ENV10 – SRP-independent targeting protein 2, Saccharomyces cerevisiae

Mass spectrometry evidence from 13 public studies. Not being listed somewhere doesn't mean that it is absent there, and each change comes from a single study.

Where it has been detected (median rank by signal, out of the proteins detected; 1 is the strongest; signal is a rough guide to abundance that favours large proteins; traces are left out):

- cultured cells | no. 2000 of 4100 (9 studies, middle half 1700 to 2700)

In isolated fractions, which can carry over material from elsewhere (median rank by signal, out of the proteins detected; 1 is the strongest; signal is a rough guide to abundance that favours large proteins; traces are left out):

- cultured cells, ER membranes, Rtn1 immunoisolation | no. 360 of 1600 (1 study)
- cultured cells, ER membranes, Elo3 immunoisolation | no. 420 of 2100 (1 study)
- cultured cells, chromatin | no. 1100 of 4000 (1 study)

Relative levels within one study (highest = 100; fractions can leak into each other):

- fractions of cultured cells: ER membranes, Rtn1 immunoisolation 100, carbonate-washed membranes 15, crude membranes 5, whole 3

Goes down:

- Zeocin vs untreated, in wild-type cells, in chromatin fraction of alpha-factor G1-arrested Saccharomyces cerevisiae cells: 1.4x (n=3)

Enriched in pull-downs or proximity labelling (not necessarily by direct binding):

- GFP-Mrp17 pull-down vs GFP alone, in anti-GFP pull-downs from Saccharomyces cerevisiae cells expressing GFP, induced with galactose for 5 h: quantified only in GFP-Mrp17 (n=4)

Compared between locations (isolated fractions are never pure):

- Elo3-isolated ER membranes vs whole cell lysate, in Saccharomyces cerevisiae cells expressing Elo3 bait grown in SCD complete medium: 14x higher (n=3)
- Rtn1-isolated ER membranes vs whole cell lysate, in Saccharomyces cerevisiae cells expressing Rtn1 bait grown in SCD complete medium: 12x higher (n=3)

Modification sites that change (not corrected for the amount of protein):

- T172 phosphorylation (Q99382): nitrogen starvation vs exponential growth, wild type, in Saccharomyces cerevisiae wild-type cells grown in synthetic dextrose complete medium: 3.7x lower (n=6)